Proteome of Escherichia coli clinical isolate B36 after 2 h in RPMI 1640 medium (1 to 311 of 1870)

Escherichia coli strain B36, a clinical isolate from a collection of sepsis-causing bacteria, was grown overnight in lysogeny broth. The cells were then transferred to RPMI 1640 tissue-culture medium and shaken at 37 °C for 2 h. Washed whole cells were lysed by bead beating, and their proteins were digested and quantified by SWATH mass spectrometry against a strain-specific protein database. This RPMI condition served as the reference for a parallel exposure to human serum.

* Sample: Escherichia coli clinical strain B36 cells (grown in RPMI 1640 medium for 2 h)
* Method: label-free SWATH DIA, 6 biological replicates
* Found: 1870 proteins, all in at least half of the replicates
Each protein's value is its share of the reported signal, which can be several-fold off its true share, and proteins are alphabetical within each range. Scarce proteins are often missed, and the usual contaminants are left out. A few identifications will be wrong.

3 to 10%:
symbol	protein
tufB	Elongation factor Tu 2

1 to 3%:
gene	protein name
clpB	Chaperone protein ClpB
dnaK	Chaperone protein DnaK
dps	DNA protection during starvation protein
eno	Enolase
gadB	Glutamate decarboxylase beta
grcA	Autonomous glycyl radical cofactor
groEL	Chaperonin GroEL
pflB	Formate acetyltransferase 1
rplB	Large ribosomal subunit protein uL2
slp	Outer membrane protein Slp

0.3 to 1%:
gene	protein name
aceE	Pyruvate dehydrogenase E1 component
aceF	Dihydrolipoyllysine-residue acetyltransferase component of pyruvate dehydrogenase complex
acnA	Aconitate hydratase A
adhE	Bifunctional aldehyde-alcohol dehydrogenase AdhE
ahpC	Alkyl hydroperoxide reductase C
aspA	Aspartate ammonia-lyase
atpA	ATP synthase subunit alpha
atpD	ATP synthase subunit beta
bfr	Bacterioferritin
crr	PTS system glucose-specific EIIA component
cysK	Cysteine synthase A
deoB	Phosphopentomutase
fabB	3-oxoacyl-[acyl-carrier-protein] synthase 1
fabI	Enoyl-[acyl-carrier-protein] reductase [NADH] FabI
fbaB	Fructose-bisphosphate aldolase class 1
fusA	Elongation factor G
gadA	Glutamate decarboxylase alpha
gapA	Glyceraldehyde-3-phosphate dehydrogenase A
glpK	Glycerol kinase
glyA	Serine hydroxymethyltransferase
groES	Co-chaperonin GroES
grxB	Glutaredoxin 2
hns	DNA-binding protein H-NS
hupA	DNA-binding protein HU-alpha
kbp	Potassium binding protein Kbp
lpdA	Dihydrolipoyl dehydrogenase
macB	Macrolide export ATP-binding/permease protein MacB
mdh	Malate dehydrogenase
ompA	Outer membrane protein A
osmE	Osmotically-inducible putative lipoprotein OsmE
osmY	Osmotically-inducible protein Y
pgk	Phosphoglycerate kinase
prs	Ribose-phosphate pyrophosphokinase
ptsI	Phosphoenolpyruvate-protein phosphotransferase
purA	Adenylosuccinate synthetase
rplA	Large ribosomal subunit protein uL1
rplC	Large ribosomal subunit protein uL3
rplE	Large ribosomal subunit protein uL5
rplF	Large ribosomal subunit protein uL6
rplI	Large ribosomal subunit protein bL9
rplK	Large ribosomal subunit protein uL11
rplL	Large ribosomal subunit protein bL12
rplO	Large ribosomal subunit protein uL15
rplQ	Large ribosomal subunit protein bL17
rplR	Large ribosomal subunit protein uL18
rpoA	DNA-directed RNA polymerase subunit alpha
rpoB	DNA-directed RNA polymerase subunit beta
rpoC	DNA-directed RNA polymerase subunit beta'
rpsB	Small ribosomal subunit protein uS2
rpsC	Small ribosomal subunit protein uS3
rpsD	Small ribosomal subunit protein uS4
rpsE	Small ribosomal subunit protein uS5
rpsG	Small ribosomal subunit protein uS7
rpsJ	Small ribosomal subunit protein uS10
rpsO	Small ribosomal subunit protein uS15
rpsT	Small ribosomal subunit protein bS20
sodB	Superoxide dismutase [Fe]
sucB	Dihydrolipoyllysine-residue succinyltransferase component of 2-oxoglutarate dehydrogenase complex
sucC	Succinate--CoA ligase [ADP-forming] subunit beta
tig	Trigger factor
tnaA	Tryptophanase
tsf	Elongation factor Ts
wrbA	NAD(P)H dehydrogenase (quinone)
ycaC	Probable hydrolase YcaC
yjbJ	UPF0337 protein YjbJ

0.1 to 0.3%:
gene	protein name
acnB	Aconitate hydratase B
add	Adenosine deaminase
adk	Adenylate kinase
agp	Glucose-1-phosphatase
aldB	Aldehyde dehydrogenase B
ansB	L-asparaginase 2
arcA	Aerobic respiration control protein ArcA
asnA	Aspartate--ammonia ligase
asnB	Asparagine synthetase B [glutamine-hydrolyzing]
aspC	Aspartate aminotransferase
aspS	Aspartate--tRNA ligase
crp	DNA-binding transcriptional dual regulator CRP
cspC	Cold shock-like protein CspC
cspE	Cold shock-like protein CspE
dapD	2,3,4,5-tetrahydropyridine-2,6-dicarboxylate N-succinyltransferase
degP	Periplasmic serine endoprotease DegP
deoD	Purine nucleoside phosphorylase DeoD-type
dkgA	Methylglyoxal reductase DkgA
elaB	Protein ElaB
ettA	Energy-dependent translational throttle protein EttA
fabD	Malonyl CoA-acyl carrier protein transacylase
fabG	3-oxoacyl-[acyl-carrier-protein] reductase FabG
fbaA	Fructose-bisphosphate aldolase class 2
fkpA	FKBP-type peptidyl-prolyl cis-trans isomerase FkpA
frdA	Fumarate reductase flavoprotein subunit
frr	Ribosome-recycling factor
ftsH	ATP-dependent zinc metalloprotease FtsH
ftsZ	Cell division protein FtsZ
gadC	Glutamate/gamma-aminobutyrate antiporter
gldA	Glycerol dehydrogenase
glnA	Glutamine synthetase
glpD	Aerobic glycerol-3-phosphate dehydrogenase
glpQ	Glycerophosphodiester phosphodiesterase, periplasmic
glsA1	Glutaminase 1
gltA	Citrate synthase
gnd	6-phosphogluconate dehydrogenase, decarboxylating
gpmA	2,3-bisphosphoglycerate-dependent phosphoglycerate mutase
grpE	Protein GrpE
guaA	GMP synthase [glutamine-hydrolyzing]
guaB	Inosine-5'-monophosphate dehydrogenase
hchA	Protein/nucleic acid deglycase 1
hdeA	Acid stress chaperone HdeA
hdeB	Acid stress chaperone HdeB
hldD	ADP-L-glycero-D-manno-heptose-6-epimerase
hpf	Ribosome hibernation promoting factor
hslU	ATP-dependent protease ATPase subunit HslU
htpG	Chaperone protein HtpG
hupB	DNA-binding protein HU-beta
hyaB	Hydrogenase-1 large chain
icd	Isocitrate dehydrogenase [NADP]
ihfA	Integration host factor subunit alpha
ilvC	Ketol-acid reductoisomerase (NADP(+))
katG	Catalase-peroxidase
kdsA	2-dehydro-3-deoxyphosphooctonate aldolase
lon	Lon protease
luxS	S-ribosylhomocysteine lyase
lysU	Lysine--tRNA ligase, heat inducible
malE	Maltose/maltodextrin-binding periplasmic protein
manX	PTS system mannose-specific EIIAB component
mdtE	Multidrug resistance protein MdtE
oppA	Periplasmic oligopeptide-binding protein OppA
osmC	Peroxiredoxin OsmC
pepD	Cytosol non-specific dipeptidase
pepN	Aminopeptidase N
pgi	Glucose-6-phosphate isomerase
pgm	Phosphoglucomutase
pnp	Polyribonucleotide nucleotidyltransferase
poxB	Pyruvate dehydrogenase [ubiquinone]
ppa	Inorganic pyrophosphatase
ppiB	Peptidyl-prolyl cis-trans isomerase B
ppsA	Phosphoenolpyruvate synthase
prpC	2-methylcitrate synthase
pta	Phosphate acetyltransferase
ptsH	Phosphocarrier protein HPr
purC	Phosphoribosylaminoimidazole-succinocarboxamide synthase
pykA	Pyruvate kinase II
pykF	Pyruvate kinase I
rbsB	Ribose import binding protein RbsB
rho	Transcription termination factor Rho
ridA	2-iminobutanoate/2-iminopropanoate deaminase
rplD	Large ribosomal subunit protein uL4
rplJ	Large ribosomal subunit protein uL10
rplM	Large ribosomal subunit protein uL13
rplN	Large ribosomal subunit protein uL14
rplP	Large ribosomal subunit protein uL16
rplS	Large ribosomal subunit protein bL19
rplT	Large ribosomal subunit protein bL20
rplU	Large ribosomal subunit protein bL21
rplV	Large ribosomal subunit protein uL22
rplX	Large ribosomal subunit protein uL24
rplY	Large ribosomal subunit protein bL25
rpmA	Large ribosomal subunit protein bL27
rpmC	Large ribosomal subunit protein uL29
rpmD	Large ribosomal subunit protein uL30
rpsA	Small ribosomal subunit protein bS1
rpsF	Small ribosomal subunit protein bS6
rpsH	Small ribosomal subunit protein uS8
rpsI	Small ribosomal subunit protein uS9
rpsK	Small ribosomal subunit protein uS11
rpsL	Small ribosomal subunit protein uS12
rpsM	Small ribosomal subunit protein uS13
rpsP	Small ribosomal subunit protein bS16
rpsS	Small ribosomal subunit protein uS19
rpsU	Small ribosomal subunit protein bS21
sdhA	Succinate dehydrogenase flavoprotein subunit
sdhB	Succinate dehydrogenase iron-sulfur subunit
serS	Serine--tRNA ligase
skp	Chaperone protein Skp
slyB	Outer membrane lipoprotein SlyB
sspA	Stringent starvation protein A
sucA	2-oxoglutarate dehydrogenase E1 component
sucD	Succinate--CoA ligase [ADP-forming] subunit alpha
talA	Transaldolase A
talB	Transaldolase B
tktA	Transketolase 1
tktB	Transketolase 2
tpiA	Triosephosphate isomerase
tpx	Thiol peroxidase
trxA	Thioredoxin 1
udp	Uridine phosphorylase
upp	Uracil phosphoribosyltransferase
uspA	Universal stress protein A
ybjP	Uncharacterized lipoprotein YbjP
ydgA	Protein YdgA
yegP	UPF0339 protein YegP
yggE	Uncharacterized protein YggE
ygiW	Protein YgiW
yqjD	Uncharacterized protein YqjD

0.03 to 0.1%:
symbol	description
accA	Acetyl-coenzyme A carboxylase carboxyl transferase subunit alpha
ackA	Acetate kinase
acpP	Acyl carrier protein
acrA	Multidrug efflux pump subunit AcrA
acs	Acetyl-coenzyme A synthetase
acuI	Probable acrylyl-CoA reductase AcuI
adhP	Alcohol dehydrogenase, propanol-preferring
alaS	Alanine--tRNA ligase
artI	Putative ABC transporter arginine-binding protein 2
asnS	Asparagine--tRNA ligase
atpF	ATP synthase subunit b
atpG	ATP synthase gamma chain
bamA	Outer membrane protein assembly factor BamA
bamC	Outer membrane protein assembly factor BamC
carB	Carbamoyl phosphate synthase large chain
cbpA	Curved DNA-binding protein
clpP	ATP-dependent Clp protease proteolytic subunit
clpX	ATP-dependent Clp protease ATP-binding subunit ClpX
copA	Copper-exporting P-type ATPase
cydA	Cytochrome bd-I ubiquinol oxidase subunit 1
dapA	4-hydroxy-tetrahydrodipicolinate synthase
deoA	Thymidine phosphorylase
deoC	Deoxyribose-phosphate aldolase
dsbA	Thiol:disulfide interchange protein DsbA
frdB	Fumarate reductase iron-sulfur subunit
gabD	Succinate-semialdehyde dehydrogenase [NADP(+)] GabD
gabT	4-aminobutyrate aminotransferase GabT
galU	UTP--glucose-1-phosphate uridylyltransferase
gcvP	Glycine dehydrogenase (decarboxylating)
glcB	Malate synthase G
glnH	Glutamine-binding periplasmic protein
glyS	Glycine--tRNA ligase beta subunit
gpmI	2,3-bisphosphoglycerate-independent phosphoglycerate mutase
grxC	Glutaredoxin 3
gyrA	DNA gyrase subunit A
hflC	Modulator of FtsH protease HflC
hflK	Modulator of FtsH protease HflK
hinT	Purine nucleoside phosphoramidase
ileS	Isoleucine--tRNA ligase
infB	Translation initiation factor IF-2
kbl	2-amino-3-ketobutyrate coenzyme A ligase
leuS	Leucine--tRNA ligase
lysS	Lysine--tRNA ligase
maeB	NADP-dependent malic enzyme
mglB	D-galactose/methyl-galactoside binding periplasmic protein MglB
minD	Septum site-determining protein MinD
mlaC	Intermembrane phospholipid transport system binding protein MlaC
mreB	Cell shape-determining protein MreB
narG	Respiratory nitrate reductase 1 alpha chain
narH	Respiratory nitrate reductase 1 beta chain
nrdA	Ribonucleoside-diphosphate reductase 1 subunit alpha
nuoG	NADH-quinone oxidoreductase subunit G
nusA	Transcription termination/antitermination protein NusA
nusG	Transcription termination/antitermination protein NusG
ompR	DNA-binding dual transcriptional regulator OmpR
P32132	ribosome-dependent GTPase TypA
pckA	Phosphoenolpyruvate carboxykinase (ATP)
pepA	Cytosol aminopeptidase
pepQ	Xaa-Pro dipeptidase
pepT	Peptidase T
pfkB	ATP-dependent 6-phosphofructokinase isozyme 2
pgl	6-phosphogluconolactonase
pheS	Phenylalanine--tRNA ligase alpha subunit
pheT	Phenylalanine--tRNA ligase beta subunit
pliG	Inhibitor of g-type lysozyme
ppiD	Periplasmic chaperone PpiD
prlC	Oligopeptidase A
proS	Proline--tRNA ligase
pstS	Phosphate-binding protein PstS
purH	Bifunctional purine biosynthesis protein PurH
purL	Phosphoribosylformylglycinamidine synthase
pyrG	CTP synthase
recA	Protein RecA
ribE	6,7-dimethyl-8-ribityllumazine synthase
rne	Ribonuclease E
rpiA	Ribose-5-phosphate isomerase A
rpmB	Large ribosomal subunit protein bL28
rpmG	Large ribosomal subunit protein bL33
rpoD	RNA polymerase sigma factor RpoD
rpoZ	DNA-directed RNA polymerase subunit omega
rpsQ	Small ribosomal subunit protein uS17
rpsR	Small ribosomal subunit protein bS18
rraA	Regulator of ribonuclease activity A
secA	Protein translocase subunit SecA
sodA	Superoxide dismutase [Mn]
sseA	3-mercaptopyruvate sulfurtransferase
sthA	Soluble pyridine nucleotide transhydrogenase
stpA	DNA-binding protein StpA
thrS	Threonine--tRNA ligase
tolB	Tol-Pal system protein TolB
trpA	Tryptophan synthase alpha chain
trxB	Thioredoxin reductase
tyrS	Tyrosine--tRNA ligase
uspD	Universal stress protein D
uspE	Universal stress protein E
uspF	Universal stress protein F
valS	Valine--tRNA ligase
yajQ	Nucleotide-binding protein YajQ
ybaY	Uncharacterized lipoprotein YbaY
ybhB	UPF0098 protein YbhB
ydfZ	Putative selenoprotein YdfZ
yehZ	Glycine betaine-binding protein YehZ
yfbU	UPF0304 protein YfbU
ygfZ	tRNA-modifying protein YgfZ
ygiN	Probable quinol monooxygenase YgiN
yqhD	NADPH-dependent aldehyde reductase YqhD
zwf	Glucose-6-phosphate 1-dehydrogenase

Translation elongation factors, chaperones (GroEL, DnaK, ClpB), glycolytic enzymes and ribosomal proteins make up much of the top, as expected for growing E. coli. The starvation and stress proteins Dps, OsmY and OsmE also rank high, and so do pyruvate formate-lyase (PflB) and its spare radical cofactor GrcA, which points to partly oxygen-limited metabolism.